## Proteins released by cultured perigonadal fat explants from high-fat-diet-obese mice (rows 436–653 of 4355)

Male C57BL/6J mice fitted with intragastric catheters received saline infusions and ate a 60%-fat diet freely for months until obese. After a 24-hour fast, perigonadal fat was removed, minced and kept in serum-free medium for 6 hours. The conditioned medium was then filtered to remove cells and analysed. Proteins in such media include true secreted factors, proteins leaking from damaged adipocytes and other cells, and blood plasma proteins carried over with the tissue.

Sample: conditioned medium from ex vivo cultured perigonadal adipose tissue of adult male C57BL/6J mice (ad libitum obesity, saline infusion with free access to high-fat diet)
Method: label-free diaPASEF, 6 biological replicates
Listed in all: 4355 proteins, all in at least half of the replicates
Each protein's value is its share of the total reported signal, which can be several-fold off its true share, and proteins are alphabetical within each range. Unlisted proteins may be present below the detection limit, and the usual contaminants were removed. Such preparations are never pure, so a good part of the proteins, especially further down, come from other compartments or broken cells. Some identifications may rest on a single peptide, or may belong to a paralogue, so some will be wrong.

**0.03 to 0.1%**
Gene	Name
Ace	Angiotensin-converting enzyme
Acp1	Low molecular weight phosphotyrosine protein phosphatase
Acss2	Acetyl-coenzyme A synthetase, cytoplasmic
Actr3	Actin-related protein 3
Aebp1	Adipocyte enhancer-binding protein 1
Aldh1a2	Retinal dehydrogenase 2
Aldh2	Aldehyde dehydrogenase, mitochondrial
Ap1b1	AP-1 complex subunit beta-1
Ap2a2	AP-2 complex subunit alpha-2
Ap2b1	AP-2 complex subunit beta
Arcn1	Coatomer subunit delta
Asap2	Arf-GAP with SH3 domain, ANK repeat and PH domain-containing protein 2
Asns	Asparagine synthetase [glutamine-hydrolyzing]
Atp5if1	ATPase inhibitor, mitochondrial
Bcam	Basal cell adhesion molecule
C4b	Complement C4-B
C5	Complement C5
C9	Complement component C9
Cap1	Adenylyl cyclase-associated protein 1
Capza1	F-actin-capping protein subunit alpha-1
Capzb	F-actin-capping protein subunit beta
Cat	Catalase
Cd5l	CD5 antigen-like
Clip2	CAP-Gly domain-containing linker protein 2
Clybl	Citramalyl-CoA lyase, mitochondrial
Cox6b1	Cytochrome c oxidase subunit 6B1
Crip2	Cysteine-rich protein 2
Cxcl3	C-X-C motif chemokine 3
Cxcl5	C-X-C motif chemokine 5
Dcn	Decorin
Dctn1	Dynactin subunit 1
Ddb1	DNA damage-binding protein 1
Ddx39b	Spliceosome RNA helicase Ddx39b
Dpp3	Dipeptidyl peptidase 3
Dynll2	Dynein light chain 2, cytoplasmic
Echs1	Enoyl-CoA hydratase, mitochondrial
Efemp1	EGF-containing fibulin-like extracellular matrix protein 1
Eif4h	Eukaryotic translation initiation factor 4H
Elavl1	ELAV-like protein 1
Esd	S-formylglutathione hydrolase
Esyt1	Extended synaptotagmin-1
Etfb	Electron transfer flavoprotein subunit beta
Fh	Fumarate hydratase, mitochondrial
Fkbp2	Peptidyl-prolyl cis-trans isomerase FKBP2
Fstl1	Follistatin-related protein 1
Glod4	Glyoxalase domain-containing protein 4
Gm2a	Ganglioside GM2 activator
Gmfb	Glia maturation factor beta
Gnb1	Guanine nucleotide-binding protein G(I)/G(S)/G(T) subunit beta-1
Got2	Aspartate aminotransferase, mitochondrial
Gpihbp1	Glycosylphosphatidylinositol-anchored high density lipoprotein-binding protein 1
Gstp1	Glutathione S-transferase P 1
H3-5/H3c1/H3c2/…	Histone H3.3C
Hibadh	3-hydroxyisobutyrate dehydrogenase, mitochondrial
Hk2	Hexokinase-2
Hnmt	Histamine N-methyltransferase
Hnrnpa1	Heterogeneous nuclear ribonucleoprotein A1
Hspd1	60 kDa heat shock protein, mitochondrial
Iah1	Isoamyl acetate-hydrolyzing esterase 1 homolog
Idh3a	Isocitrate dehydrogenase [NAD] subunit alpha, mitochondrial
Ighg/Ighg2a	Ig gamma-2A chain C region, A allele
Inhca	Inhibitor of carbonic anhydrase
Inmt	Indolethylamine N-methyltransferase
Iqgap1	Ras GTPase-activating-like protein IQGAP1
Itih1	Inter-alpha-trypsin inhibitor heavy chain H1
Klkb1	Plasma kallikrein
Lap3	Cytosol aminopeptidase
Lgals3	Galectin-3
Lmnb1	Lamin-B1
Ltbp2	Latent-transforming growth factor beta-binding protein 2
Ltf	Lactotransferrin
Mapk4	Mitogen-activated protein kinase 4
Mpp1	55 kDa erythrocyte membrane protein
Msra	Mitochondrial peptide methionine sulfoxide reductase
Mtpn	Myotrophin
Myo9b	Unconventional myosin-IXb
Naca	Nascent polypeptide-associated complex subunit alpha, muscle-specific form
Nampt	Nicotinamide phosphoribosyltransferase
Nap1l1	Nucleosome assembly protein 1-like 1
Nap1l4	Nucleosome assembly protein 1-like 4
Napa	Alpha-soluble NSF attachment protein
Naxe	NAD(P)H-hydrate epimerase
Ncl	Nucleolin
Npm1	Nucleophosmin
Nutf2	Nuclear transport factor 2
Ola1	Obg-like ATPase 1
Orm1	Alpha-1-acid glycoprotein 1
Oxct1	Succinyl-CoA:3-ketoacid coenzyme A transferase 1, mitochondrial
P01646	Ig kappa chain V-V region HP 123E6
P01674	Ig kappa chain V-III region PC 2154
P4hb	Protein disulfide-isomerase
Parva	Alpha-parvin
Pc	Pyruvate carboxylase, mitochondrial
Pcbp2	Poly(rC)-binding protein 2
Pcmt1	Protein-L-isoaspartate(D-aspartate) O-methyltransferase
Pgam2	Phosphoglycerate mutase 2
Pgp	Glycerol-3-phosphate phosphatase
Plaat3	Phospholipase A and acyltransferase 3
Postn	Periostin
Prkaca	cAMP-dependent protein kinase catalytic subunit alpha
Procr	Endothelial protein C receptor
Psmb6	Proteasome subunit beta type-6
Psmb7	Proteasome subunit beta type-7
Psmd5	26S proteasome non-ATPase regulatory subunit 5
Ptges3	Prostaglandin E synthase 3
Pygb	Glycogen phosphorylase, brain form
Qsox1	Sulfhydryl oxidase 1
Rnpep	Aminopeptidase B
Rplp1	Large ribosomal subunit protein P1
Rps20	Small ribosomal subunit protein uS10
Rrbp1	Ribosome-binding protein 1
S100a1	Protein S100-A1
Sdhb	Succinate dehydrogenase [ubiquinone] iron-sulfur subunit, mitochondrial
Slc27a1	Long-chain fatty acid transport protein 1
Sod2	Superoxide dismutase [Mn], mitochondrial
Sord	Sorbitol dehydrogenase
Stip1	Stress-induced-phosphoprotein 1
Syncrip	Heterogeneous nuclear ribonucleoprotein Q
Syne1	Nesprin-1
Syne2	Nesprin-2
Tln1	Talin-1
Tpm1	Tropomyosin alpha-1 chain
Trarg1	Trafficking regulator of GLUT4 1
Ttc7b	Tetratricopeptide repeat protein 7B
Ttn	Titin
Tubb2a	Tubulin beta-2A chain
Twf1	Twinfilin-1
Txnrd1	Thioredoxin reductase 1, cytoplasmic
Usp5	Ubiquitin carboxyl-terminal hydrolase 5
Vps26a	Vacuolar protein sorting-associated protein 26A
Vps26b	Vacuolar protein sorting-associated protein 26B
Vps35	Vacuolar protein sorting-associated protein 35
Znf706	Zinc finger protein 706

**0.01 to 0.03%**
Symbol	Protein
Actr1a	Alpha-centractin
Actr1b	Beta-centractin
Actr2	Actin-related protein 2
Aldh7a1	Alpha-aminoadipic semialdehyde dehydrogenase
Ap2a1	AP-2 complex subunit alpha-1
Arf3/Arf1	ADP-ribosylation factor 3
Arpc1b	Actin-related protein 2/3 complex subunit 1B
Arpc3	Actin-related protein 2/3 complex subunit 3
Azgp1	Zinc-alpha-2-glycoprotein
C1qbp	Complement component 1 Q subcomponent-binding protein, mitochondrial
C1qc	Complement C1q subcomponent subunit C
C1s1	Complement C1s-1 subcomponent
C4bpa	C4b-binding protein
Calr	Calreticulin
Capg	Macrophage-capping protein
Capza2	F-actin-capping protein subunit alpha-2
Cct3	T-complex protein 1 subunit gamma
Cct8	T-complex protein 1 subunit theta
Cd14	Monocyte differentiation antigen CD14
Copa	Coatomer subunit alpha
Crk	Adapter molecule crk
Cspg4	Chondroitin sulfate proteoglycan 4
Czib	CXXC motif containing zinc binding protein
Dcaf1	DDB1- and CUL4-associated factor 1
Dctn2	Dynactin subunit 2
Decr1	2,4-dienoyl-CoA reductase [(3E)-enoyl-CoA-producing], mitochondrial
Ech1	Delta(3,5)-Delta(2,4)-dienoyl-CoA isomerase, mitochondrial
Eif3a	Eukaryotic translation initiation factor 3 subunit A
Erp29	Endoplasmic reticulum resident protein 29
Gsr	Glutathione reductase, mitochondrial
H1-4	Histone H1.4
Hebp1	Heme-binding protein 1
Il1rap	Interleukin-1 receptor accessory protein
Itih2	Inter-alpha-trypsin inhibitor heavy chain H2
Itih3	Inter-alpha-trypsin inhibitor heavy chain H3
Lsm3	U6 snRNA-associated Sm-like protein LSm3
Lyve1	Lymphatic vessel endothelial hyaluronic acid receptor 1
Mapk1	Mitogen-activated protein kinase 1
Mapre1	Microtubule-associated protein RP/EB family member 1
Mien1	Migration and invasion enhancer 1
Myh11	Myosin-11
Nit1	Deaminated glutathione amidase
Ntn4	Netrin-4
Numa1	Nuclear mitotic apparatus protein 1
Oxsr1	Serine/threonine-protein kinase OSR1
P01786	Ig heavy chain V region MOPC 47A
P06330	Ig heavy chain V region AC38 205.12
Pa2g4	Proliferation-associated protein 2G4
Pak2	Serine/threonine-protein kinase PAK 2
Pccb	Propionyl-CoA carboxylase beta chain, mitochondrial
Pdia4	Protein disulfide-isomerase A4
Pdia6	Protein disulfide-isomerase A6
Pf4	Platelet factor 4
Pitpnb	Phosphatidylinositol transfer protein beta isoform
Plec	Plectin
Plpbp	Pyridoxal phosphate homeostasis protein
Pls3	Plastin-3
Plxdc2	Plexin domain-containing protein 2
Ppid	Peptidyl-prolyl cis-trans isomerase D
Ppm1a	Protein phosphatase 1A
Ppp1r7	Protein phosphatase 1 regulatory subunit 7
Ppp2ca	Serine/threonine-protein phosphatase 2A catalytic subunit alpha isoform
Prelp	Prolargin
Prxl2a	Peroxiredoxin-like 2A
Psmb8	Proteasome subunit beta type-8
Psmd11	26S proteasome non-ATPase regulatory subunit 11
Psmd13	26S proteasome non-ATPase regulatory subunit 13
Psmd14	26S proteasome non-ATPase regulatory subunit 14
Psmd4	26S proteasome non-ATPase regulatory subunit 4
Psmd7	26S proteasome non-ATPase regulatory subunit 7
Psmd9	26S proteasome non-ATPase regulatory subunit 9
Ptx3	Pentraxin-related protein PTX3
Purb	Transcriptional regulator protein Pur-beta
Ran	GTP-binding nuclear protein Ran
Rap1a	Ras-related protein Rap-1A
Rbmxl1	RNA binding motif protein, X-linked-like-1
Retnla	Resistin-like alpha
Tagln	Transgelin
Tbca	Tubulin-specific chaperone A
Tgfbi	Transforming growth factor-beta-induced protein ig-h3
Tmpo	Lamina-associated polypeptide 2, isoforms beta/delta/epsilon/gamma
Trappc3	Trafficking protein particle complex subunit 3
Tsn	Translin
Tubb5	Tubulin beta-5 chain
Vcan	Versican core protein